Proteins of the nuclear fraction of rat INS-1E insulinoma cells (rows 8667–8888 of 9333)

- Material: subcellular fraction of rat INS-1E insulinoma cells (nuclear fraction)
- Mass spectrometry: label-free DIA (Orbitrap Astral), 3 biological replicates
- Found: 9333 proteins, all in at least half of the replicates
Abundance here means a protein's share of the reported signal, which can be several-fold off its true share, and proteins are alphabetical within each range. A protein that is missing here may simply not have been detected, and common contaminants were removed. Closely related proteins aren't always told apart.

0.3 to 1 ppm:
Adgra3 [A0A0G2JSU2]; Arr3 [P36576]; Atg14 [D4A4K3]; B4galnt3 [F1M021]; Bdp1 [A0ABK0KWZ5]; Bmp2 [P49001]; Bst2 [Q811A2]; Btbd6 [F1M7U0]; Calml4 [F7F9Q8]; Ccdc88c [A0A8I5ZTX2]; Cdr2 [A6I8T3]; Cenatac [A0ABK0LI57]; Cep295 [A0A0G2K417]; Cgnl1 [D4A3V5]; Cmtr2 [D3Z980]; Cspg5 [Q9ERQ6]; Cyp46a1 [A0ABK0LFA2]; Cyth3 [A0ABK0LQI0]; Dennd2d [A6HUQ3]; Dlx6 [A0A8I6AMV7]; Dmd [P11530].
Dpep1 [P31430]; Dync2i1 [A0A0G2K1X3]; Fam117a [A0A0G2QC58]; Fcsk [A0ABK0L1G3]; Fez2 [F7EYQ2]; Fosl2 [P51145]; Gata3 [A6JLV3]; Gca [A0A8I5ZL87]; Hivep2 [G3V7H8]; Hjurp [D4A1W1]; Hspb2 [A0A8I6AGA0]; Icoslg [F1LVL2]; Intu [D4ACE5]; Isoc2 [Q5U3Z3]; Kcnc1 [P25122]; Kif1c [F1M9C8]; Kirrel1 [Q6X936]; Klf12 [A0ABK0L6R3]; Lnx2 [D3ZRH6]; Lzic [Q5PQN7]; Mef2a [A0A0G2JTF4].
Mfap3 [Q6AYF7]; Mfsd14a [A0A0G2KB40]; Mfsd14b [B2RYH9]; Mnt [A0A0U1RRY7]; Mxd4 [A0A8I6AJN6]; Mzt1 [A0A8I5ZZ71]; N4bp1 [D3ZT79]; Nhs [A0A0G2JXJ0]; Nkiras1 [A0A8I6APQ3]; Orc6 [F7FAH8]; Pard6a [Q6B4M5]; Pclaf [Q6RIA2]; Pdik1l [D3ZKW5]; Plpp2 [Q8K593]; Plppr5 [A0A8I5ZQK9]; Polr3g [D4A1K1]; Polr3h [F7FCX9]; Prxl2c [A0A8I6G5D2]; Rabif [Q08326]; Rad54b [F1LYB7]; Ralgps1 [D3ZLR4].
Rdh10 [Q80ZF7]; RGD1311745 [A0A8L2Q233]; Rnd3 [Q6SA80]; Rnf25 [A0ABK0LA20]; Rnls [A0ABK0LUK1]; Robo1 [A0A8I5ZZ95]; Sac3d1 [D3ZT97]; Scnm1 [D3ZSG1]; Serpine2 [A0A0G2K2I7]; Sfxn5 [Q8CFD0]; Sgo1 [D4A624]; Shox2 [O35750]; Slc2a4 [P19357]; Slc6a15 [Q08469]; Snrk [Q63553]; Socs6 [D3ZS84]; Srebf1 [P56720]; Tbc1d14 [Q5CD77]; Tdrp [Q498E2]; Tmem229a [A0ABK0LBW2]; Tmem39a [Q5U2V9].
Tmem50b [A6JLG6]; Tmem53 [A0A8I5YBB7]; Trim67 [D3ZTX1]; Wdr53 [D4ADI9]; Xbp1 [A0A140TAA7]; Zbtb22 [Q6MGC7]; Zeb1 [Q62947]; Zfp418l1 [A0ABK0LWP6]; Zfp90 [Q4V8A8]; Zfp956 [A0A8I5ZPS4]; Zfp964 [F1LY33]; Zmym1 [G3V9X1]; Zswim6 [F1M5P6].

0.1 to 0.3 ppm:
Acvr1b [P80202]; Adgrg4 [A0ABK0LVV3]; Agap2 [Q8CGU4]; Ago4 [F1LUQ5]; Ahnak [A0A0G2JUA5]; Als2 [P0C5Y8]; Ap1ar [A0A8I6A5I3]; Arrdc4 [A0A0G2K4V0]; Bad [O35147]; Bco2 [A3KN98]; Bhlhe41 [A0ABK0LW56]; C5h1orf159 [A0A8I6G5R8]; Ccdc126 [B5DEZ3]; Chpf [Q5XIQ8]; Chpt1 [Q66H21]; Chst12 [Q498S0]; Clec2l [Q0ZCA7]; Cnih2 [Q5BJU5]; Creb3l1 [Q66HA2]; Dab1 [A0A0G2K0W1]; Deaf1 [O88450]; Diras1 [D4A304]; Dsel [D3ZYE3].
Fam107b [A0A8I5Y0Q3]; Fam219a [D4AAI7]; Fam241a [D4A9Y2]; Fas [Q63199]; Gabrd [P18506]; Galnt9 [A0A0G2K4G1]; Gatc [D3ZY68]; Gemin7 [A0A8I6AGJ9]; Gng7 [P43425]; Gucy1b1 [P20595]; Hbp1 [Q62661]; Hcn1 [Q9JKB0]; Herpud2 [Q66HH4]; Il6r [A0ABK0LMW2]; Ippk [Q5PXE9]; Josd2 [A0A8I6GJF0]; Jph3 [A0ABK0KYJ8]; Kbtbd8 [B1H285]; Kcna2 [P63142]; Kcnk12 [Q9ERS1]; Kctd18 [D4A827]; Kctd2 [A0ABK0MAK8]; Klhl32 [F1M9S9].
Kmt2a [A0ABK0LQU2]; Lhx4 [F1LZ08]; Megf11 [A0A8I6GF09]; Mfng [A0ABK0L658]; Mfsd9 [A0ABK0LLI0]; Mief2 [D3ZS35]; Mindy2 [A0A8I5ZV90]; Mitf [O88368]; Mpzl1 [Q6AYT8]; Nagpa [A0ABK0LSP1]; Nek4 [A0A8I6A574]; Nfil3 [Q6IMZ0]; Nipa2 [D3ZUV1]; Nkd2 [D4A182]; Nlrp1b [M0R4T2]; Nrm [A0ABK0L3S2]; Nsun6 [B1WC69]; Nt5m [D4A5J2]; Ntaq1 [Q5BJV9]; Pde8b [F7ES56]; Plpp7 [Q5FVJ3]; Pnpla2 [P0C548]; Polr1h [Q6MFY5].
Ppp1r16a [D3ZVR8]; Prkx [A0ABK0M1H9]; Ptn [P63090]; Ptpn3 [A0A096MJT2]; R3hdm4 [A0A8J8XLF6]; Rad51c [A0ABK0LNV9]; Rapgef3 [Q9Z1C8]; Rfxap [A0A8I6AJ64]; Rhpn1 [A0A096MIZ0]; Rsph9 [A0A0G2KAI9]; Sema3e [A0ABK0LIM3]; Sesn3 [A0ABK0LZQ4]; Sgtb [Q80W98]; Shc3 [G3V7V0]; Siah2 [Q8R4T2]; Sinhcaf [B4F781]; Sirt4 [A0A0G2K6D8]; Six4 [A0ABK0L5T9]; Slc16a14 [D4A0E5]; Slc1a2 [P31596]; Slc1a5 [Q9Z1J7]; Slc39a13 [Q2M1K6]; Slc41a2 [A0ABK0KXK2].
Slc46a1 [Q5EBA8]; Slc5a6 [O70247]; Slc8a3 [P70549]; Snx10 [F7FI04]; Snx11 [D4A3W4]; Ssbp3 [A0A8I5ZWL0]; Stil [A0A0G2KB96]; Stxbp4 [A0ABK0LQX1]; Tab3 [F1M1D2]; Tepsin [G3V8Y7]; Tgfa [P01134]; Them4 [Q566R0]; Tmem106c [Q5RJK0]; Tmem18 [Q6DGF8]; Trim36 [A0A8I5ZKQ5]; Trnau1ap [Q9QZI7]; Tspan15 [B0BN23]; Tube1 [D3ZRL5]; Ube2j2 [A0A0G2K8C5]; Xkr4 [Q5GH59]; Ypel2 [D4AAS2]; Zbtb18 [Q9JKY3]; Zc2hc1a [A0A8I5ZMS7].
Zc3hav1l [D3ZIC9]; Zdhhc7 [Q923G5]; Zfand2b [Q4KLG9]; Zfhx4 [A0ABK0LG51]; Zfp1 [A0A8I5ZS86]; Zfp763 [F1LUK0]; Zfp954 [D4A7C1]; Znf394 [Q9Z2K3]; ZNF418 [D3ZVT0]; Znhit1 [D3ZNG9].